## Saccharomyces cerevisiae RPL3 – Large ribosomal subunit protein uL3

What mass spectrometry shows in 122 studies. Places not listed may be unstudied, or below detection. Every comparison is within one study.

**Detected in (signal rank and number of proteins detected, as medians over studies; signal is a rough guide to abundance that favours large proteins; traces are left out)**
- cultured cells: no. 48 of 2800 (96 studies, middle half 26 to 81)
- meiotic cells: no. 59 of 2600 (1 study)
- colonies: no. 160 of 2500 (1 study)
- yeast bread (Triticum aestivum with Saccharomyces cerevisiae): no. 260 of 1400 (1 study)

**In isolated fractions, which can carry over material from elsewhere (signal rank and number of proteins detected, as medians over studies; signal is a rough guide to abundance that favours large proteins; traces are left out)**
- cultured cells, carbonate-washed membranes: no. 1 of 2900 (1 study)
- cultured cells, ribosomes: no. 1 of 1900 (1 study)
- cultured cells, crude membranes: no. 11 of 3500 (1 study)
- cultured cells, 24,000 g pellet: no. 11 of 3400 (1 study)
- cultured cells, chromatin: no. 13 of 4300 (2 studies, 7 to 19)
- cultured cells, 78,000 g pellet: no. 11 of 2800 (1 study)
- cultured cells, ER membranes, Rtn1 immunoisolation: no. 17 of 2300 (1 study)
- cultured cells, 12,000 g pellet: no. 22 of 3600 (1 study)
- cultured cells, insoluble fraction: no. 20 of 3000 (2 studies, 19 to 22)
- cultured cells, 1,000 g pellet: no. 26 of 3900 (1 study)
- cultured cells, ER membranes, Elo3 immunoisolation: no. 20 of 2100 (1 study)
- cultured cells, 6,000 g pellet: no. 28 of 4000 (1 study)
- cultured cells, cytosol: no. 32 of 2600 (1 study)
- cultured cells, 3,000 g pellet: no. 42 of 3900 (1 study)
- cultured cells, heavy polysome fraction F5: no. 18 of 680 (1 study)
- cultured cells, monosome fraction F1: no. 23 of 1000 (1 study)
- cultured cells, polysome fraction F2 (disomes): no. 25 of 920 (1 study)
- cultured cells, soluble fraction: no. 40 of 2200 (4 studies, 19 to 69)
- cultured cells, polysome fraction F4: no. 30 of 810 (1 study)
- cultured cells, nucleus: no. 64 of 3400 (2 studies, 4 to 120)
- cultured cells, polysome fraction F3: no. 35 of 840 (1 study)
- cultured cells, pellet fraction (high molecular weight complexes): no. 44 of 830 (1 study)
- cultured cells, size-exclusion fraction 5 (high molecular weight): no. 54 of 610 (1 study)
- cultured cells, size-exclusion fraction 6 (high molecular weight): no. 56 of 580 (1 study)
- cultured cells, vacuolar membrane: no. 130 of 2600 (1 study)
- cultured cells, vacuoles: no. 170 of 1600 (4 studies, 78 to 230)
- cultured cells, mitochondria: no. 300 of 2700 (6 studies, 28 to 450)

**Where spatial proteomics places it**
- ribosome: yeast cells

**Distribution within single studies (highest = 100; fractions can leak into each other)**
- fractions of cultured cells: carbonate-washed membranes 100, crude membranes 48, whole 21, ER membranes, Rtn1 immunoisolation 14
- fractions of cultured cells: 100 kDa filter retentate 100, 30 kDa filter retentate 1
- fractions of cultured cells: 78,000 g pellet 100, 24,000 g pellet 39, cytosol 29, 1,000 g pellet 22, down to 6,000 g pellet 15

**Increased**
- 12 °C vs 30 °C [Saccharomyces cerevisiae bioethanol strain Ethanol Red grown in anaerobic glucose-limited chemostats]: 5.1× (n=3)
- 0.45 mM H2O2 (15 min) vs untreated, monosome fraction [sucrose gradient fractions of formaldehyde-crosslinked cytoplasmic extracts from Saccharomyces cerevisiae BY4741 cells]: 7.5× (n=4)
- 10 mM 3-AT (15 min) vs untreated, monosome fraction [sucrose gradient fractions of formaldehyde-crosslinked cytoplasmic extracts from Saccharomyces cerevisiae BY4741 cells]: 8.7× (n=4)
- 2 h recovery vs YPE growth, wild type [Saccharomyces cerevisiae cells]: 1.6× (n=3)
- atg13 deletion vs wild type, both under nitrogen starvation [Saccharomyces cerevisiae W303-derived yeast cells]: 1.5× (n=3)
- atg13 pho81 double deletion vs wild type, both under nitrogen starvation [Saccharomyces cerevisiae W303-derived yeast cells]: 1.5× (n=3)

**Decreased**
- tunicamycin (4 h) vs untreated [wild-type Saccharomyces cerevisiae cells grown in SCD medium]: 1.8× (n=4)
- tunicamycin (4 h) vs untreated, in rpn4 deletion cells [wild-type Saccharomyces cerevisiae cells grown in SCD medium]: 1.5× (n=4)
- 37 °C for 30 min then recovery at 25 °C vs 25 °C [soluble fraction of Saccharomyces cerevisiae cultures]: 1.7× (n=3)
- 42 °C for 30 min then recovery at 25 °C vs 25 °C [soluble fraction of Saccharomyces cerevisiae cultures]: 2× (n=3)
- heat stress 37 °C for 30 min vs 25 °C, both with bortezomib [Saccharomyces cerevisiae cells in culture, treated with bortezomib]: 3.3× (n=3)
- replicatively aged vs young cells, both in normal 2% dextrose [whole-cell extracts of Saccharomyces cerevisiae cells sorted by replicative age]: 3.4× (n=3)
- 42 °C for 60 min vs 25 °C, Hsf1-depleted Msn2/4-deleted cells [Saccharomyces cerevisiae cells]: 1.8× (n=3)
- Hsf1 depletion with Msn2/Msn4 deletion vs wild type, at 37 °C for 60 min [Saccharomyces cerevisiae cells]: 1.9× (n=3)
- 10 h vs 0 h in sporulation medium [diploid SK1 budding yeast cells]: 1.5× (n=3)
- 41°C for 4 h vs 25°C, in wild-type [Saccharomyces cerevisiae BY4741 cells grown in YPD]: 1.6× (n=3)
- 8 mM DTT (2 h) vs untreated [whole-cell homogenate of Saccharomyces cerevisiae (strain SSY122) cells grown in SCD medium]: 1.9× (n=3)
- 2 ug/ml tunicamycin (3 h) vs untreated [whole-cell homogenate of Saccharomyces cerevisiae (strain SSY122) cells grown in SCD medium]: 1.6× (n=3)
- ethanol vs glucose as carbon source, wild type [Saccharomyces cerevisiae cells]: 1.8× (n=4)

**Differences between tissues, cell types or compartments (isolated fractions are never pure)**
- pellet vs supernatant fraction, unstressed [high-speed sedimentation fractions of cross-linked lysate of Saccharomyces cerevisiae cells expressing Myc-tagged Tpk3]: 2× lower (n=3)
- Elo3-isolated ER membranes vs whole cell lysate [Saccharomyces cerevisiae cells expressing Elo3 bait grown in SCD complete medium]: 3.3× higher (n=3)
- Rtn1-isolated ER membranes vs whole cell lysate [Saccharomyces cerevisiae cells expressing Rtn1 bait grown in SCD complete medium]: 3.6× higher (n=3)

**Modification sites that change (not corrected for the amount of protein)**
- S207 and/or T221 phosphorylation (P14126): rapamycin for 1 h vs untreated, in npr1 deletion cells [Saccharomyces cerevisiae cells grown in synthetic dextrose complete medium]: 1.8× higher (n=3)
- S297 phosphorylation (P14126): starvation vs exponential growth [Saccharomyces cerevisiae BY4741 cells]: 2.5× lower (n=2)
- S355 phosphorylation (P14126): starvation vs exponential growth [Saccharomyces cerevisiae BY4741 cells]: 3.1× lower (n=2)
- S38 phosphorylation (P14126): starvation vs exponential growth [Saccharomyces cerevisiae BY4741 cells]: quantified only in Exponential (n=2)
- T164 phosphorylation (P14126): nitrogen starvation vs exponential growth, wild type [Saccharomyces cerevisiae wild-type cells grown in synthetic dextrose complete medium]: 1.9× higher (n=6)
- T296 phosphorylation (P14126): heat shock vs exponential growth, both untreated [Saccharomyces cerevisiae cells grown in SD medium]: quantified only in exponential untreated (n=3)